Neurospora crassa dpm, Dolichol-phosphate mannosyltransferase subunit 1 [Q7S920]

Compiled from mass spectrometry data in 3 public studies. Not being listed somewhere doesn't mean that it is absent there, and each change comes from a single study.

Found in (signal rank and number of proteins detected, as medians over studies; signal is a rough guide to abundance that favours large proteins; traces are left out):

cultured cells; rank 1100 of 3200 (2 studies)
mycelium; rank 1200 of 3600 (1 study)
conidia; rank 1200 of 3600 (1 study)